# Tbc1d10b (TBC1 domain family member 10B), Mus musculus

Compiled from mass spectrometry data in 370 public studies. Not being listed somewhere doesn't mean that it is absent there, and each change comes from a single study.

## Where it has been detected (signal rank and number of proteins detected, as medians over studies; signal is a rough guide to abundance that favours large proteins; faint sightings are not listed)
* AML cells [rank 430 of 5600 (1 study)]
* mast cells [rank 1100 of 6600 (1 study)]
* Ba/F3 cells [rank 1000 of 4900 (1 study)]
* cultured hippocampal neurons [rank 1000 of 4400 (1 study)]
* thalamus [rank 1600 of 8800 (1 study)]
* primary neurons [rank 1700 of 9200 (1 study)]
* olfactory bulb [rank 1400 of 5200 (2 studies, 900 to 1800)]
* cerebellum [rank 1500 of 5700 (8 studies, middle half 1300 to 1700)]
* prefrontal cortex [rank 1500 of 5600 (4 studies, 900 to 2300)]
* frontal cortex [rank 1600 of 5400 (2 studies, 1400 to 1700)]
* striatum [rank 1600 of 5400 (8 studies, middle half 1300 to 1700)]
* cerebral cortex [rank 1500 of 4800 (14 studies, middle half 1300 to 1700)]
* hippocampus [rank 1600 of 4500 (36 studies, middle half 1400 to 1700)]
* brain [rank 1700 of 5300 (38 studies, middle half 1400 to 2000)]
* glomeruli [rank 2300 of 9700 (1 study)]
* hypothalamus [rank 1900 of 6300 (6 studies, 1500 to 3200)]
* cultured microglia [rank 2000 of 7000 (1 study)]
* induced regulatory T cells [rank 1500 of 3800 (1 study)]
* embryonic cerebral cortex [rank 1900 of 6200 (2 studies, 1800 to 2100)]
* midbrain [rank 1800 of 5100 (1 study)]
* dentate gyrus [rank 1500 of 3800 (2 studies, 1100 to 1900)]
* bone marrow neutrophils [rank 1600 of 3800 (2 studies, 1500 to 1700)]
* Th17 cells [rank 2000 of 6000 (1 study)]
* forebrain [rank 2300 of 7600 (1 study)]
* reticulocytes [rank 1300 of 2500 (1 study)]
* bone marrow inflammatory monocytes [rank 2100 of 6700 (1 study)]
* cortical neurons [rank 2000 of 5800 (6 studies, 1100 to 3400)]
* CGR8 cells [rank 2100 of 6000 (1 study)]
* cortex [rank 1800 of 4200 (3 studies, 1100 to 2200)]
* nucleus pulposus [rank 1800 of 4300 (1 study)]
* lung neutrophils [rank 1800 of 4000 (2 studies, 870 to 2700)]
* nucleus accumbens [rank 2100 of 5400 (1 study)]
* small intestine [rank 2300 of 6000 (2 studies, 980 to 3500)]
* RAW264.7 cells [rank 2300 of 6200 (1 study)]
* Hoxb8-derived macrophages [rank 2100 of 5100 (2 studies, 2000 to 2300)]
* ventral tegmental area [rank 1700 of 3200 (1 study)]
* spinal cord [rank 1800 of 3500 (3 studies, 1400 to 2000)]
* retina [rank 2300 of 5300 (6 studies, 1500 to 3400)]
* J774A.1 cells [rank 2400 of 5900 (1 study)]
* neocortex [rank 2300 of 5100 (1 study)]
* hippocampal neurons [rank 2700 of 7300 (2 studies, 1800 to 3600)]
* glomerulus [rank 2500 of 6200 (4 studies, 1300 to 2800)]
* bone marrow [rank 2600 of 6200 (3 studies, 1300 to 3500)]
* cortical neurons (Mus musculus with West Nile virus) [rank 2300 of 4800 (1 study)]
* osteoclasts [rank 1900 of 3400 (1 study)]
* gonadal white adipocytes [rank 2900 of 7600 (1 study)]
* kidney glomerulus [rank 3100 of 8800 (1 study)]
* spinal cord macrophages [rank 3100 of 8400 (1 study)]
* skin fibroblasts [rank 2500 of 5400 (1 study)]
* oocytes [rank 2400 of 4800 (2 studies, 2300 to 2500)]
* calvaria [rank 2400 of 4600 (1 study)]
* femur [rank 2800 of 6200 (1 study)]
* pelvis [rank 2700 of 6100 (1 study)]
* thymus [rank 3100 of 7900 (2 studies, 2800 to 3400)]
* synovial fluid cells [rank 2000 of 3100 (1 study)]
* mixed forebrain culture [rank 2100 of 3300 (1 study)]
* kidney tubules [rank 2800 of 6100 (2 studies, 2700 to 3000)]
* lung fibroblasts [rank 3000 of 7100 (1 study)]
* sciatic nerve [rank 3000 of 7000 (3 studies, 2600 to 3900)]
* muscle [rank 2200 of 3500 (1 study)]
* gonadal adipose tissue [rank 3000 of 6400 (1 study)]
* forearm bone [rank 3000 of 6400 (1 study)]
* blood basophils [rank 2300 of 3700 (1 study)]
* stomach [rank 3300 of 7700 (2 studies, 3300 to 3400)]
* ovary [rank 3400 of 7900 (1 study)]
* bone marrow-derived macrophages [rank 3000 of 6200 (7 studies, 1800 to 3400)]
* MII oocytes [rank 2800 of 5200 (2 studies, 2400 to 3200)]
* bone marrow-derived dendritic cells [rank 2200 of 3200 (1 study)]
* neural retina [rank 3100 of 6200 (2 studies)]
* immortalized bone marrow-derived macrophages [rank 3100 of 6300 (1 study)]
* B16-F10 cells [rank 3400 of 7400 (1 study)]
* podocytes [rank 3400 of 7400 (1 study)]
* spleen [rank 3600 of 7800 (8 studies, middle half 3200 to 4300)]
* dorsal root ganglion [rank 3600 of 7900 (3 studies, 2500 to 4900)]
* aorta [rank 2800 of 4800 (1 study)]
* hippocampal CA pyramidal cell layer [rank 2500 of 3800 (1 study)]
* jejunum [rank 3600 of 7600 (2 studies, 2800 to 4400)]
* BMA3.1A7 cells [rank 3000 of 5500 (1 study)]
* lineage-negative bone marrow cells [rank 2600 of 4000 (1 study)]
* tenocytes [rank 3200 of 6200 (1 study)]
* inhibitory forebrain neurons [rank 2500 of 3800 (1 study)]
* liver sinusoidal endothelial cells [rank 3300 of 6500 (1 study)]
* late 1-cell embryo [rank 3000 of 5200 (2 studies, 2700 to 3300)]
* pancreatic cancer cells [rank 3500 of 7100 (1 study)]
* T-cell blasts [rank 2700 of 4100 (1 study)]
* testis [rank 3700 of 7800 (2 studies, 3400 to 3900)]
* B cells [rank 3400 of 6800 (2 studies, 2700 to 4100)]
* late 2-cell embryo [rank 3000 of 5200 (2 studies, 2600 to 3500)]
* spermatocytes [rank 3500 of 7000 (1 study)]
* bEnd.3 cells [rank 3100 of 5300 (2 studies, 2900 to 3200)]
* ileum [rank 3300 of 6100 (1 study)]
* CD4+ T cells [rank 3600 of 7100 (6 studies, 2800 to 4200)]
* lung [rank 3500 of 6600 (11 studies, middle half 3000 to 3600)]
* bone marrow pro/pre-B cells [rank 2800 of 4200 (1 study)]
* bone marrow monocytes [rank 2800 of 4100 (1 study)]
* large intestine [rank 3700 of 7300 (1 study)]
* lymph node T cells [rank 3600 of 7000 (1 study)]
* skeletal muscle [rank 3100 of 5100 (4 studies, 1800 to 4700)]
* natural killer cells [rank 3000 of 4600 (1 study)]
* preosteoclasts [rank 3200 of 5600 (1 study)]
* brain endothelial cells [rank 3500 of 6400 (2 studies, 3400 to 3500)]
* embryonic stem cells [rank 3300 of 5600 (15 studies, middle half 3000 to 3400)]
* B16 cells [rank 3300 of 5600 (1 study)]
* colon epithelial cells [rank 3700 of 7300 (2 studies, 3000 to 4500)]
* blood myeloid cells [rank 3400 of 6000 (1 study)]
* γδT17 cells [rank 3400 of 6100 (1 study)]
* embryonic fibroblasts [rank 3700 of 6900 (11 studies, middle half 3200 to 4100)]
* LLC cells [rank 3300 of 5500 (1 study)]
* fibroblasts [rank 3500 of 6400 (2 studies, 3300 to 3800)]
* macrophages [rank 3300 of 5500 (2 studies, 3100 to 3500)]
* muscle stem cells [rank 3700 of 6900 (1 study)]
* colon [rank 4000 of 8200 (4 studies, 2400 to 5500)]
* spinal cord stem cell cultures [rank 3200 of 4900 (1 study)]
* CD8+ T cells [rank 3700 of 6800 (8 studies, middle half 3600 to 4100)]
* activated B cells [rank 4000 of 7800 (2 studies, 3800 to 4200)]
* mIMCD3 cells [rank 3300 of 5400 (1 study)]
* forebrain excitatory neurons [rank 3100 of 4700 (1 study)]
* T cells [rank 3900 of 7400 (1 study)]
* blastocyst [rank 3300 of 5200 (2 studies, 2400 to 4100)]
* Th2 cells [rank 3900 of 7200 (2 studies, 3500 to 4200)]
* pericytes [rank 3300 of 5000 (1 study)]
* pluripotent stem cells [rank 3900 of 7000 (1 study)]
* E0771 cells [rank 3600 of 6000 (1 study)]
* distal colon [rank 3600 of 6000 (1 study)]
* thoracic aorta [rank 4200 of 7900 (1 study)]
* spinal cord neural stem cells [rank 3500 of 5400 (1 study)]
* neuroblastoma tumor [rank 4300 of 8200 (2 studies, 3500 to 5100)]
* cytotoxic T cells [rank 4000 of 6800 (3 studies, 3900 to 4200)]
* spermatogonia [rank 4100 of 7300 (1 study)]
* embryo head [rank 4200 of 7400 (1 study)]
* intestine [rank 4200 of 7600 (3 studies, 3000 to 4300)]
* proximal colon [rank 3800 of 5900 (1 study)]
* heart [rank 3800 of 6000 (3 studies, 2500 to 4000)]
* blood progenitor cells [rank 4400 of 8300 (1 study)]
* Neuro-2a cells [rank 4200 of 7200 (2 studies, 4100 to 4200)]
* brown adipose tissue [rank 3700 of 5700 (2 studies, 3500 to 3900)]
* lung tumor [rank 3700 of 5500 (1 study)]
* microglia [rank 4200 of 7000 (3 studies, 3500 to 4700)]
* kidney [rank 4000 of 6400 (8 studies, middle half 3500 to 4100)]
* subcutaneous white adipose tissue [rank 4200 of 7100 (2 studies, 3200 to 5200)]
* paw skin [rank 4200 of 6900 (2 studies, 4000 to 4500)]
* hepatoma cells [rank 4800 of 8600 (1 study)]
* IMG microglial cells [rank 4600 of 7700 (2 studies, 4500 to 4600)]
* astrocytes [rank 4300 of 6800 (2 studies, 4000 to 4700)]
* ML-1 cells [rank 4400 of 7100 (1 study)]
* hematopoietic progenitor cells [rank 4300 of 6600 (1 study)]
* pancreatic islets [rank 4900 of 8500 (2 studies, 4400 to 5400)]
* primary myoblasts [rank 4100 of 6000 (1 study)]
* diaphragm [rank 4200 of 6100 (1 study)]
* C2C12 cells [rank 4200 of 6100 (2 studies, 3400 to 4900)]
* NIH-3T3 cells [rank 4400 of 6800 (3 studies, 950 to 4600)]
* cardiac outflow tract [rank 4300 of 6200 (1 study)]
* BV-2 cells [rank 4900 of 8100 (1 study)]
* anterior presomitic mesoderm [rank 4900 of 7800 (1 study)]
* MutuDC cells [rank 4500 of 6400 (1 study)]
* posterior presomitic mesoderm [rank 4900 of 7800 (1 study)]
* liver [rank 4900 of 7400 (7 studies, 2000 to 5900)]
* adipose tissue [rank 4600 of 6500 (1 study)]
* peritoneal macrophages [rank 4700 of 6800 (1 study)]
* somites [rank 5200 of 7800 (1 study)]
* Hepa 1-6 cells [rank 5300 of 7800 (1 study)]
* visceral adipose tissue [rank 5700 of 8700 (1 study)]
* pancreas [rank 5400 of 7900 (1 study)]
* subcutaneous adipose tissue [rank 5800 of 8700 (1 study)]

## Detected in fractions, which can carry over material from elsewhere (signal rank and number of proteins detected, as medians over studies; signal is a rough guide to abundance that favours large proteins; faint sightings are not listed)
* brain, myelin [rank 260 of 1600 (1 study)]
* lung, nuclear extract [rank 590 of 7400 (1 study)]
* brain and spinal cord, myelin [rank 630 of 4400 (1 study)]
* cerebral cortex, synaptoneurosomes [rank 920 of 8600 (1 study)]
* kidney, nuclear extract [rank 880 of 7200 (1 study)]
* liver, nuclear extract [rank 950 of 6500 (1 study)]
* T-cell blasts, T-cell immunological synaptosomes [rank 780 of 3300 (1 study)]
* spinal cord, insoluble fraction [rank 880 of 3800 (1 study)]
* brain, membranes [rank 970 of 3900 (3 studies, 620 to 1100)]
* brain endothelial cells, extracellular vesicles [rank 1200 of 4900 (1 study)]
* striatum, synaptosomes [rank 1500 of 7800 (1 study)]
* hippocampus, synaptosomes [rank 1500 of 6600 (2 studies, 850 to 2200)]
* cortical neuron neurites, neurites [rank 1300 of 4500 (1 study)]
* gonadal white adipocytes, culture medium [rank 2100 of 6900 (1 study)]
* cerebral cortex, synaptosomes [rank 2300 of 8100 (1 study)]

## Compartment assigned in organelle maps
* plasma membrane (UniProt gives cytoplasm) [cortical neurons, primary neurons, E14TG2a cells]

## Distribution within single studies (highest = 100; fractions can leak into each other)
* brain 100, kidney 32, liver 21
* cultured microglia 100, BV-2 cells 20, microglia 16
* brain 100, liver 43, kidney 37
* brain 100, small intestine 93, bone marrow 26, spleen 24, down to heart 11
* dorsal spinal cord 100, dorsal root ganglion 49, sciatic nerve 39, paw skin 29
* fractions of neural stem cells: nucleus 100, whole 42, cytosol 36

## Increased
* secreted proteins in concentrated culture supernatant of mouse 9091 pancreatic cancer cells; trametinib plus nintedanib (3 days) vs untreated: 1.5× (n=3)
* secreted proteins in concentrated culture supernatant of mouse 9091 pancreatic cancer cells; trametinib plus nintedanib (7 days) vs untreated: 1.9× (n=3)
* myelin purified from brains of mice; Fa2h knockout vs wild type, at 13 months of age: 1.4× (n=3)
* corpus callosum of mice; lysolecithin lesion at 7 dpi vs no injection: 3.5× (n=4)
* corpus callosum of mice; lysolecithin lesion at 14 dpi vs no injection: 1.6× (n=5)
* immortalised bone marrow-derived macrophages (iBMDM) from mice, control sgRNA; LPS (12 h) vs untreated: quantified only in WT LPS 12 h (n=4)
* inguinal white adipose tissue of adult male C57BL/6J mice; high-fat diet-induced obesity vs chow-fed control: 2× (n=5)
* mouse kidney medullary (KM) cells; ethanol vs untreated, in wild-type cells: quantified only in WT EtOH (n=3)
* left ventricle of male C57BL/6J mice; old (20 months) vs young (3 months): 1.8× (n=5)
* livers of 5-week-old HyD-LIR flox/flox mice; hepatocyte-specific HyD-LIR-Venus expression (Alb-Cre) vs HyD-LIR flox/flox control without Cre: 1.8×
* neocortex lysate of CD-1 mice; E15.5 vs E14: 1.5× (n=3)
* right ventricle of mice; Pkp2 conditional knockout vs control: 1.4× (n=5)
* testis of six-week-old male C57 mice; NHWD870 (4 mg/kg, 3 weeks) vs untreated: 1.3× (n=3)

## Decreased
* EpCAM+ colonic epithelial cells sorted from distal colon of C57BL/6 mice; wild-type C. rodentium-attached cells (6 dpi) vs uninfected: 1.4× (n=3)
* EpCAM+ colonic epithelial cells sorted from distal colon of C57BL/6 mice; CRM12 C. rodentium-attached cells (6 dpi) vs uninfected: 1.4× (n=3)
* mouse embryonic stem cells (E14TG2a) differentiated towards epiblast-like cells; 48 h of epiblast-like cell induction vs untreated: 1.8× (n=4)
* mouse embryonic stem cells (E14TG2a) differentiated towards epiblast-like cells; 72 h of epiblast-like cell induction vs untreated: 2.2× (n=4)
* epiblast-like cells differentiated for 48 h from mouse J1 embryonic stem cells vs naive mouse J1 embryonic stem cells cultured in 2i/LIF; epiblast-like cells (48 h differentiation) vs naive embryonic stem cells, both wild type: 4.2× (n=3)
* mouse embryonic stem cell-derived gastruloids; 48 h vs 0 h: 1.8× (n=3)
* mouse embryonic stem cell-derived gastruloids; 96 h vs 0 h: 1.7× (n=3)
* mouse embryonic stem cell-derived gastruloids; 120 h vs 0 h: 1.5× (n=3)
* mouse embryonic stem cell-derived gastruloids; 72 h vs 0 h: 1.6× (n=3)
* CD11b-positive microglia isolated from cerebrum of mice; APP NL-G-F knock-in vs wild type, 6 months old: 1.7× (n=3)
* CD11b-positive microglia isolated from cerebrum of mice; APP NL-G-F knock-in vs wild type, 12 months old: 1.8× (n=3)
* oocyte-like cells (mini-oocytes) induced in culture from mouse embryonic stem cells vs fully grown oocytes collected from ovaries of mice; 4F mini-oocytes (day 21) vs in vivo fully grown oocytes: 2.2× (n=3)
* oocyte-like cells (mini-oocytes) induced in culture from mouse embryonic stem cells vs fully grown oocytes collected from ovaries of mice; 8F mini-oocytes (day 21) vs in vivo fully grown oocytes: 3.1× (n=3)
* sorted male germ cells from mouse testis; early diplotene vs late pachytene spermatocytes: 1.8× (n=3)

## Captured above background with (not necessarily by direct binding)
* anti-PKA phospho-substrate (RRXS/T) pull-downs from wild-type mouse brain; PKA phospho-substrate antibody pull-down vs IgG control: quantified only in PKA substrate IP (n=4)
* immunoprecipitations from nuclear extracts of mouse E14 embryonic stem cells; anti-SUZ12 IP vs IgG control IP: quantified only in SUZ12 WT (n=3)
* immunoprecipitations from nuclear extracts of mouse E14 embryonic stem cells; anti-JARID2 IP vs IgG control IP: quantified only in JARID2 WT (n=3)
* streptavidin pull-downs of TurboID-biotinylated proteins from hippocampus-cortex of adult C57BL/6J mice expressing TurboID in neurons after 5 days of biotin in drinking water; BIN1 isoform 1-TurboID vs cytosolic TurboID proximity labeling: 2.7× (n=9)
* streptavidin pull-downs of biotinylated proteins from mouse im-PSC-C2 pancreatic fibroblasts; BirA*-TRIP6 proximity labelling vs BirA* alone: quantified only in TRIP6 bait (n=3)
* nucleic acid affinity pull-downs from lysates of mouse RAW 264.7 macrophages; poly(A:U) vs poly(U): 12× (n=4)

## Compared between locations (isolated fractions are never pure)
* extracellular vesicles from mouse 4T1 breast cancer cells; MoVes vs small EVs: 2× lower (n=3)
* extracellular vesicles from mouse 4T1 breast cancer cells; MoVes vs large EVs: 1.9× lower (n=3)
* Mus musculus; isolated brain endothelial cells vs full brain tissue: 3.4× lower (n=4)
* Mus musculus synaptic membranes; cerebellum vs hippocampus, males: 2× lower (n=4)
* Mus musculus; dorsal spinal cord vs dorsal root ganglia: 2.1× higher (n=6)
* Mus musculus; kidney vs brain: 3.2× lower (n=2)
* Mus musculus; kidney vs brain: 2.8× lower (n=2)
* Mus musculus; liver vs brain: 4.8× lower (n=2)
* Mus musculus; liver vs brain: 2.3× lower (n=2)
* Mus musculus nuclear extract; lung vs liver, ZT10: 2.2× higher (n=3)
* mouse neural stem cells; nucleus vs whole cell input: 2.3× higher (n=4)
* mouse neural stem cells; nucleus vs cytosol: 2.7× higher (n=4)
* Mus musculus T-cell blasts; TIS vs parental cell lysate: 15× higher (n=3)
* Mus musculus T-cell blasts; TIS vs parental cell lysate: 46× higher (n=3)
* Mus musculus T-cell blasts; exosomes vs parental cell lysate: 8.2× higher (n=3)

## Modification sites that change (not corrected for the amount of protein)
* S129 phosphorylation (Q8BHL3): 3T3-L1 adipocytes differentiated in culture from fibroblasts; BCNU and auranofin (2 h) vs untreated, both stimulated with insulin: 1.8× lower (n=4)
* S129 phosphorylation (Q8BHL3): mouse Ba/F3 pro-B cells expressing JAK2 V617F; Ybx1 shRNA knockdown vs non-targeting shRNA: 2.4× lower (n=4)
* S129 phosphorylation (Q8BHL3): ULK1/ULK2 double knockout mouse embryonic fibroblasts; HBSS starvation (1 h) vs fed DMEM, in ULK1-re-expressing cells: 1.6× higher (n=5)
* S129 phosphorylation (Q8BHL3): cultured hippocampal neurons from mouse embryos (DIV21); high KCl (56 mM, 5 min) vs low KCl (5.6 mM, 5 min): 1.8× lower (n=4)
* S142 phosphorylation (Q8BHL3): cultured hippocampal neurons from mouse embryos (DIV21); high KCl (56 mM, 5 min) vs low KCl (5.6 mM, 5 min): 3.8× lower (n=4)
* S22 phosphorylation (Q8BHL3): mouse embryonic stem cells (E14TG2a) differentiated towards epiblast-like cells; 72 h of epiblast-like cell induction vs untreated: 3.4× lower (n=4)
* S22 phosphorylation (Q8BHL3): quiescent primary lung fibroblasts from mice, grown to confluence in culture; 32 °C vs 37 °C, both in 350 mOsm/l medium: 1.4× higher (n=2)
* S619 phosphorylation (Q8BHL3): hippocampus of adult male C57BL/6N mice; pilocarpine-induced status epilepticus vs mock treatment, both 4 h after, diazepam given to both: 1.7× higher (n=4)
* S644 phosphorylation (Q8BHL3): mouse 3T3-L1 adipocytes differentiated in culture; chronic insulin vs untreated, both insulin-stimulated: 2.3× lower (n=4)
* S644 phosphorylation (Q8BHL3): mouse Ba/F3 pro-B cells expressing JAK2; EPO vs untreated, wild-type JAK2: 2× lower (n=4)
* S644 phosphorylation (Q8BHL3): mouse Ba/F3 pro-B cells expressing JAK2; ruxolitinib and EPO vs EPO alone, wild-type JAK2: 2.2× higher (n=4)
* S644 phosphorylation (Q8BHL3): quiescent primary lung fibroblasts from mice, grown to confluence in culture; 450 mOsm/l medium vs 350 mOsm/l control, both at 37 °C: 2.3× higher (n=2)
* S647 phosphorylation (Q8BHL3): mouse Ba/F3 pro-B cells expressing JAK2; ruxolitinib and EPO vs EPO alone, wild-type JAK2: 1.8× higher (n=4)
* S647 phosphorylation (Q8BHL3): mouse embryonic stem cells grown in SILAC medium; etoposide (0.5 µM, 4 h) vs untreated: 1.5× higher (n=2)
* S650 phosphorylation (Q8BHL3): mouse 3T3-L1 adipocytes differentiated in culture; dexamethasone vs untreated, both insulin-stimulated: 2.7× higher (n=4)
* S664 phosphorylation (Q8BHL3): mouse 3T3-L1 adipocytes differentiated in culture; dexamethasone vs untreated, both unstimulated: 1.9× lower (n=4)
* S664 phosphorylation (Q8BHL3): mouse Ba/F3 pro-B cells expressing JAK2; JAK2 V617F vs wild-type JAK2, both untreated: 1.9× lower (n=4)
* S664 phosphorylation (Q8BHL3): mouse Ba/F3 pro-B cells expressing JAK2 V617F; Ybx1 shRNA knockdown vs non-targeting shRNA: 1.6× lower (n=4)
* S664 phosphorylation (Q8BHL3): mouse embryonic stem cells (E14TG2a) differentiated towards epiblast-like cells; 72 h of epiblast-like cell induction vs untreated: 2.7× lower (n=4)
* S664 phosphorylation (Q8BHL3): cultured hippocampal neurons from mouse embryos (DIV21); high KCl (56 mM, 5 min) vs low KCl (5.6 mM, 5 min): 1.4× lower (n=4)
* S664 phosphorylation (Q8BHL3): mouse NIH3T3 cell clones stably expressing human Erk1; day 3 vs day 1 after plating, Erk1 R84H: 3.9× lower (n=3)
* S664 phosphorylation (Q8BHL3): mouse NIH3T3 cell clones stably expressing human Erk1; day 3 vs day 1 after plating, Erk1 R84S: 1.9× lower (n=3)
* S664 phosphorylation (Q8BHL3): mouse NIH3T3 cell clones stably expressing human Erk1; BVD-523 vs no inhibitor, Erk1 R84S, day 3: 2.4× lower (n=3)
* S673 phosphorylation (Q8BHL3): mouse 3T3-L1 adipocytes differentiated in culture; insulin (100 nM, 10 min) vs no insulin, in control cells: 2.1× lower (n=6)
* S673 phosphorylation (Q8BHL3): mouse 3T3-L1 adipocytes differentiated in culture; insulin (100 nM, 10 min) vs no insulin, in dexamethasone-treated cells: 2× lower (n=4)
* S673 phosphorylation (Q8BHL3): mouse 3T3-L1 adipocytes differentiated in culture; insulin (100 nM, 10 min) vs no insulin, in MPQ-treated cells: 3× lower (n=4)
* S673 phosphorylation (Q8BHL3): mouse 3T3-L1 adipocytes differentiated in culture; chronic insulin vs untreated, both insulin-stimulated: 1.8× lower (n=4); this study has 2 more such comparisons
* S673 phosphorylation (Q8BHL3): mouse embryonic stem cells (E14TG2a) differentiated towards epiblast-like cells; 72 h of epiblast-like cell induction vs untreated: 2.9× lower (n=4)
* S673 phosphorylation (Q8BHL3): Erk1-knockout, Erk2-null mouse embryonic stem cells expressing analogue-sensitive Erk2 Q103A and inducible cRAF-ErT2; 4OHT induction of cRAF-ErT2 (2 h) vs non-induced, both with DMSO: 1.9× higher (n=3)
* S673 phosphorylation (Q8BHL3): Erk1-knockout, Erk2-null mouse embryonic stem cells expressing analogue-sensitive Erk2 Q103A and inducible cRAF-ErT2; 1-NM-PP1 vs DMSO pretreatment, both with 4OHT induction: 1.9× lower (n=3)
* S673 phosphorylation (Q8BHL3): quiescent primary lung fibroblasts from mice, grown to confluence in culture; 450 mOsm/l medium vs 350 mOsm/l control, both at 37 °C: 1.6× higher (n=2)
* S673 phosphorylation (Q8BHL3): quiescent primary lung fibroblasts from mice, grown to confluence in culture; 32 °C vs 37 °C, both in 350 mOsm/l medium: 1.7× higher (n=2)
* S673 phosphorylation (Q8BHL3): mouse mammary tumour cells with a conditional p38a (Mapk14) allele, SILAC-labelled cultures, phosphopeptide-enriched; p38a deletion (4-hydroxytamoxifen) vs ethanol vehicle: 2.1× higher (n=7)
* S673 phosphorylation (Q8BHL3): muscle bundles of mice; compound 258 (30 min) vs vehicle (30 min): 2.5× higher (n=5)
* S673 phosphorylation (Q8BHL3): mouse NMuMG mammary epithelial cells stably expressing the indicated construct; Fgfr2 lacking exon 18 overexpression vs GFP: 1.6× lower (n=4)
* S693 phosphorylation (Q8BHL3): 3T3-L1 adipocytes differentiated in culture from fibroblasts; BCNU and auranofin (2 h) vs untreated, both stimulated with insulin: 3.8× higher (n=4)
* S693 phosphorylation (Q8BHL3): mouse 3T3-L1 adipocytes differentiated in culture; chronic insulin vs untreated, both insulin-stimulated: 9× lower (n=4)
* S693 phosphorylation (Q8BHL3): mouse Ba/F3 pro-B cells expressing JAK2; JAK2 V617F vs wild-type JAK2, both untreated: 2.1× higher (n=4)
* S693 phosphorylation (Q8BHL3): mouse Ba/F3 pro-B cells expressing JAK2 V617F; MEK inhibitor vs DMSO: quantified only in DMSO (n=4)
* S693 phosphorylation (Q8BHL3): mouse Ba/F3 cells expressing FLT3-ITD with the insertion in the juxtamembrane domain; quizartinib (24 h) vs untreated: 3.3× lower (n=4)
* S693 phosphorylation (Q8BHL3): brain (anterior left hemisphere) of mice; P301S (PS19) tauopathy model vs wild type: 1.6× higher (n=4)
* S693 phosphorylation (Q8BHL3): mouse embryonic stem cells (E14TG2a) differentiated towards epiblast-like cells; 72 h of epiblast-like cell induction vs untreated: 3× lower (n=4)
* T136 phosphorylation (Q8BHL3): 3T3-L1 adipocytes differentiated in culture from fibroblasts; BCNU and auranofin (2 h) vs untreated, both stimulated with insulin: 3.4× lower (n=4)
* T136 phosphorylation (Q8BHL3): mouse Ba/F3 pro-B cells expressing JAK2 V617F; Ybx1 shRNA knockdown vs non-targeting shRNA: 1.7× lower (n=4)
* T136 phosphorylation (Q8BHL3): mouse embryonic stem cells (E14TG2a) differentiated towards epiblast-like cells; 72 h of epiblast-like cell induction vs untreated: 8.2× lower (n=4)
* T136 phosphorylation (Q8BHL3): hippocampus of 4-week-old mice; TrkC D240A;D242A knock-in vs wild type: 1.7× higher (n=4)
* T136 phosphorylation (Q8BHL3): mouse NIH3T3 cell clones stably expressing human Erk1; day 3 vs day 1 after plating, Erk1 R84S: 7.5× lower (n=3)